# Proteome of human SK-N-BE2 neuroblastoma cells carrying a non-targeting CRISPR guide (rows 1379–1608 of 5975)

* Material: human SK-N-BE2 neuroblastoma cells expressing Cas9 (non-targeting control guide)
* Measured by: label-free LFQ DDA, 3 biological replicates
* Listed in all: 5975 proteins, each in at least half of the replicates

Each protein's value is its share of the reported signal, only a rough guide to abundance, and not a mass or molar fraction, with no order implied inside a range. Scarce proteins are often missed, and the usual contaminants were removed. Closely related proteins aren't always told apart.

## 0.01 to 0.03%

| Symbol | Protein |
| --- | --- |
| AASDHPPT | L-aminoadipate-semialdehyde dehydrogenase-phosphopantetheinyl transferase |
| ACOT1/ACOT2 | Acyl-coenzyme A thioesterase 1 |
| ADI1 | Acireductone dioxygenase |
| AIP | AH receptor-interacting protein |
| ANK2 | Ankyrin-2 |
| ANKRD17 | Ankyrin repeat domain-containing protein 17 |
| AP1G1 | AP-1 complex subunit gamma-1 |
| ARHGAP1 | Rho GTPase-activating protein 1 |
| ARID2 | AT-rich interactive domain-containing protein 2 |
| ARPC1A | Actin related protein 2/3 complex subunit 1A |
| ARPC3 | Actin-related protein 2/3 complex subunit 3 |
| ARPC5 | Actin-related protein 2/3 complex subunit 5 |
| ASNS | Asparagine synthetase [glutamine-hydrolyzing] |
| BCAS2 | Pre-mRNA-splicing factor SPF27 |
| BSG | Basigin |
| CARS1 | Cysteine--tRNA ligase, cytoplasmic |
| CASP3 | Caspase-3 |
| CCDC124 | Coiled-coil domain-containing protein 124 |
| CHMP4B | Charged multivesicular body protein 4b |
| CLUH | Clustered mitochondria protein homolog |
| COPS5 | COP9 signalosome complex subunit 5 |
| COX6C | Cytochrome c oxidase subunit 6C |
| CPNE3 | Copine-3 |
| CPSF1 | Cleavage and polyadenylation specificity factor subunit 1 |
| CPSF7 | Cleavage and polyadenylation specificity factor subunit 7 |
| CRNKL1 | Crooked neck-like protein 1 |
| CTNNBL1 | Beta-catenin-like protein 1 |
| CTR9 | RNA polymerase-associated protein CTR9 homolog |
| CUL2 | Cullin-2 |
| CUL4A | Cullin-4A |
| CUL5 | Cullin-5 |
| CUTA | Protein CutA |
| CYB5B | Cytochrome b5 type B |
| DDAH2 | Putative hydrolase DDAH2 |
| DDX52 | Probable ATP-dependent RNA helicase DDX52 |
| DHX36 | ATP-dependent DNA/RNA helicase DHX36 |
| DIABLO | Diablo IAP-binding mitochondrial protein |
| DLK1 | Protein delta homolog 1 |
| DNAJB11 | DnaJ homolog subfamily B member 11 |
| DNAJC11 | DnaJ homolog subfamily C member 11 |
| DNAJC13 | DnaJ homolog subfamily C member 13 |
| DNAJC2 | DnaJ homolog subfamily C member 2 |
| DNTTIP2 | Deoxynucleotidyltransferase terminal-interacting protein 2 |
| DYNC1LI1 | Cytoplasmic dynein 1 light intermediate chain 1 |
| EIF2B3 | Translation initiation factor eIF2B subunit gamma |
| ERLIN2 | Erlin-2 |
| FAM98B | Protein FAM98B |
| FNDC3A | Fibronectin type-III domain-containing protein 3A |
| FTL | Ferritin light chain |
| GFPT1 | Glutamine--fructose-6-phosphate aminotransferase [isomerizing] 1 |
| GMFB | Glia maturation factor beta |
| GNB2 | Guanine nucleotide-binding protein G(I)/G(S)/G(T) subunit beta-2 |
| GPR50 | Melatonin-related receptor |
| GRHPR | Glyoxylate reductase/hydroxypyruvate reductase |
| GTF2F1 | General transcription factor IIF subunit 1 |
| H1-3 | Histone H1.3 |
| HBS1L | HBS1-like protein |
| HGS | Hepatocyte growth factor-regulated tyrosine kinase substrate |
| HMGCS1 | Hydroxymethylglutaryl-CoA synthase, cytoplasmic |
| HPRT1 | Hypoxanthine-guanine phosphoribosyltransferase |
| HSD17B12 | Very-long-chain 3-oxoacyl-CoA reductase |
| IDH3A | Isocitrate dehydrogenase [NAD] subunit alpha, mitochondrial |
| INA | Alpha-internexin |
| ISYNA1 | Inositol-3-phosphate synthase 1 |
| IWS1 | Protein IWS1 homolog |
| JPT2 | Jupiter microtubule associated homolog 2 |
| KCTD12 | BTB/POZ domain-containing protein KCTD12 |
| KIDINS220 | Kinase D-interacting substrate of 220 kDa |
| LAMTOR1 | Ragulator complex protein LAMTOR1 |
| LARP7 | La-related protein 7 |
| LRRC40 | Leucine-rich repeat-containing protein 40 |
| LSM4 | U6 snRNA-associated Sm-like protein LSm4 |
| LYPLA1 | Acyl-protein thioesterase 1 |
| MAK16 | Protein MAK16 homolog |
| MAP2K2 | Dual specificity mitogen-activated protein kinase kinase 2 |
| MCMBP | Mini-chromosome maintenance complex-binding protein |
| MESD | LRP chaperone MESD |
| MPHOSPH10 | U3 small nucleolar ribonucleoprotein protein MPP10 |
| MRE11 | Double-strand break repair protein MRE11 |
| MRPL1 | Large ribosomal subunit protein uL1m |
| MRPL11 | Large ribosomal subunit protein uL11m |
| MRPL3 | Large ribosomal subunit protein uL3m |
| MRPL4 | Large ribosomal subunit protein uL4m |
| MRPL44 | Large ribosomal subunit protein mL44 |
| MTHFD2 | Bifunctional methylenetetrahydrofolate dehydrogenase/cyclohydrolase, mitochondrial |
| MTX1 | Metaxin-1 |
| MYG1 | MYG1 exonuclease |
| NAA50 | N-alpha-acetyltransferase 50 |
| NAE1 | NEDD8-activating enzyme E1 regulatory subunit |
| NAXE | NAD(P)H-hydrate epimerase |
| NCKAP1 | Nck-associated protein 1 |
| NCOA5 | Nuclear receptor coactivator 5 |
| NDUFA5 | NADH dehydrogenase [ubiquinone] 1 alpha subcomplex subunit 5 |
| NDUFA6 | NADH dehydrogenase [ubiquinone] 1 alpha subcomplex subunit 6 |
| NDUFAB1 | Acyl carrier protein, mitochondrial |
| NDUFAF2 | NADH dehydrogenase [ubiquinone] 1 alpha subcomplex assembly factor 2 |
| NDUFB10 | NADH dehydrogenase [ubiquinone] 1 beta subcomplex subunit 10 |
| NIP7 | 60S ribosome subunit biogenesis protein NIP7 homolog |
| NOL10 | Nucleolar protein 10 |
| NOP14 | Nucleolar protein 14 |
| NPM3 | Nucleoplasmin-3 |
| NRDC | Nardilysin |
| NUP160 | Nuclear pore complex protein Nup160 |
| NUP35 | Nucleoporin NUP35 |
| NUP88 | Nuclear pore complex protein Nup88 |
| NVL | Nuclear valosin-containing protein-like |
| OCIAD1 | OCIA domain-containing protein 1 |
| PAIP1 | Polyadenylate-binding protein-interacting protein 1 |
| PAPOLA | Poly(A) polymerase alpha |
| PBRM1 | Protein polybromo-1 |
| PCNP | PEST proteolytic signal-containing nuclear protein |
| PDCD4 | Programmed cell death protein 4 |
| PDCL3 | Phosducin-like protein 3 |
| PGLS | 6-phosphogluconolactonase |
| PGRMC2 | Membrane-associated progesterone receptor component 2 |
| PICALM | Phosphatidylinositol-binding clathrin assembly protein |
| PLOD3 | Multifunctional procollagen lysine hydroxylase and glycosyltransferase LH3 |
| PPAN | Suppressor of SWI4 1 homolog |
| PPIH | Peptidyl-prolyl cis-trans isomerase H |
| PPIL1 | Peptidyl-prolyl cis-trans isomerase-like 1 |
| PPP1R7 | Protein phosphatase 1 regulatory subunit 7 |
| PPP1R9A | Neurabin-1 |
| PPP1R9B | Neurabin-2 |
| PPP4R2 | Serine/threonine-protein phosphatase 4 regulatory subunit 2 |
| PRCC | Proline-rich protein PRCC |
| PRKRA | Interferon-inducible double-stranded RNA-dependent protein kinase activator A |
| PRPF31 | U4/U6 small nuclear ribonucleoprotein Prp31 |
| PTPN11 | Tyrosine-protein phosphatase non-receptor type 11 |
| PTRHD1 | Putative peptidyl-tRNA hydrolase PTRHD1 |
| PUM1 | Pumilio homolog 1 |
| RAB2A | Ras-related protein Rab-2A |
| RAB3GAP1 | Rab3 GTPase-activating protein catalytic subunit |
| RAE1 | mRNA export factor RAE1 |
| RAP1GDS1 | Rap1 GTPase-GDP dissociation stimulator 1 |
| RBM10 | RNA-binding protein 10 |
| RBM12B | RNA-binding protein 12B |
| RECQL | ATP-dependent DNA helicase Q1 |
| RFC1 | Replication factor C subunit 1 |
| RNF20 | E3 ubiquitin-protein ligase BRE1A |
| RPA2 | Replication protein A 32 kDa subunit |
| RRM2 | Ribonucleoside-diphosphate reductase subunit M2 |
| RRP1 | Ribosomal RNA processing protein 1 homolog A |
| RSF1 | Remodeling and spacing factor 1 |
| RTF1 | RNA polymerase-associated protein RTF1 homolog |
| SAR1A | Small COPII coat GTPase SAR1A |
| SEC23A | Protein transport protein Sec23A |
| SEC23IP | SEC23-interacting protein |
| SF3B6 | Splicing factor 3B subunit 6 |
| SLC25A11 | Mitochondrial 2-oxoglutarate/malate carrier protein |
| SLC4A1AP | Kanadaptin |
| SPARC | SPARC |
| SQSTM1 | Sequestosome-1 |
| SRPRA | Signal recognition particle receptor subunit alpha |
| SRPRB | Signal recognition particle receptor subunit beta |
| SRSF5 | Serine/arginine-rich splicing factor 5 |
| STAT3 | Signal transducer and activator of transcription 3 |
| STK24 | Serine/threonine-protein kinase 24 |
| SYNE1 | Nesprin-1 |
| SYNM | Synemin |
| TBRG4 | FAST kinase domain-containing protein 4 |
| TEX10 | Testis-expressed protein 10 |
| TFB2M | Dimethyladenosine transferase 2, mitochondrial |
| THOC2 | THO complex subunit 2 |
| THY1 | Thy-1 membrane glycoprotein |
| TOMM34 | Mitochondrial import receptor subunit TOM34 |
| TRIM25 | E3 ubiquitin/ISG15 ligase TRIM25 |
| TRMT112 | Multifunctional methyltransferase subunit TRM112-like protein |
| TSNAX | Translin-associated protein X |
| TUBG1/TUBG2 | Tubulin gamma-1 chain |
| TXNDC12 | Thioredoxin domain-containing protein 12 |
| UBA3 | NEDD8-activating enzyme E1 catalytic subunit |
| UBE2D2/UBE2D3 | Ubiquitin-conjugating enzyme E2 D2 |
| UBXN7 | UBX domain-containing protein 7 |
| UFD1 | Ubiquitin recognition factor in ER-associated degradation protein 1 |
| UFL1 | E3 UFM1-protein ligase 1 |
| UNC45A | Protein unc-45 homolog A |
| UQCRB | Cytochrome b-c1 complex subunit 7 |
| USP10 | Ubiquitin carboxyl-terminal hydrolase 10 |
| UTP3 | Something about silencing protein 10 |
| VPS26B | Vacuolar protein sorting-associated protein 26B |
| WDR3 | WD repeat-containing protein 3 |
| XPNPEP1 | Xaa-Pro aminopeptidase 1 |
| XRCC1 | DNA repair protein XRCC1 |

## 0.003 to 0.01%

| Gene | Protein |
| --- | --- |
| ACAD9 | Complex I assembly factor ACAD9, mitochondrial |
| ACTL8 | Actin-like protein 8 |
| ADRM1 | Proteasomal ubiquitin receptor ADRM1 |
| AP1M1 | AP-1 complex subunit mu-1 |
| ATAD2 | ATPase family AAA domain-containing protein 2 |
| ATP6V1E1 | V-type proton ATPase subunit E 1 |
| BAG2 | BAG family molecular chaperone regulator 2 |
| CDK12 | Cyclin-dependent kinase 12 |
| CFL2 | Cofilin-2 |
| COPZ1 | Coatomer subunit zeta-1 |
| DCAF13 | DDB1- and CUL4-associated factor 13 |
| DENR | Density-regulated protein |
| DHX8 | ATP-dependent RNA helicase DHX8 |
| ECI2 | Enoyl-CoA delta isomerase 2 |
| ELP1 | Elongator complex protein 1 |
| FADS2 | Acyl-CoA 6-desaturase |
| FXR2 | RNA-binding protein FXR2 |
| GAPVD1 | GTPase-activating protein and VPS9 domain-containing protein 1 |
| HIBCH | 3-hydroxyisobutyryl-CoA hydrolase, mitochondrial |
| KIF2A | Kinesin-like protein KIF2A |
| LUC7L | Putative RNA-binding protein Luc7-like 1 |
| MPST | 3-mercaptopyruvate sulfurtransferase |
| MRPL39 | Large ribosomal subunit protein mL39 |
| MRPS7 | Small ribosomal subunit protein uS7m |
| MXRA7 | Matrix-remodeling-associated protein 7 |
| NAA25 | N-alpha-acetyltransferase 25, NatB auxiliary subunit |
| NCAPG | Condensin complex subunit 3 |
| NDUFA8 | NADH dehydrogenase [ubiquinone] 1 alpha subcomplex subunit 8 |
| NEFL | Neurofilament light polypeptide |
| NHP2 | H/ACA ribonucleoprotein complex subunit 2 |
| NOC4L | Nucleolar complex protein 4 homolog |
| NRCAM | Neuronal cell adhesion molecule |
| NSA2 | Ribosome biogenesis protein NSA2 homolog |
| PGM2 | Phosphopentomutase |
| PHF6 | PHD finger protein 6 |
| PRPSAP2 | Phosphoribosyl pyrophosphate synthase-associated protein 2 |
| PWP2 | Periodic tryptophan protein 2 homolog |
| RBM27 | RNA-binding protein 27 |
| ROCK2 | Rho-associated protein kinase 2 |
| SEC61B | Protein transport protein Sec61 subunit beta |
| SF3B5 | Splicing factor 3B subunit 5 |
| SNX1 | Sorting nexin-1 |
| TFAM | Transcription factor A, mitochondrial |
| UBE2V2 | Ubiquitin-conjugating enzyme E2 variant 2 |
| USP39 | Ubiquitin carboxyl-terminal hydrolase 39 |
| WDR82 | WD repeat-containing protein 82 |
| YTHDF3 | YTH domain-containing family protein 3 |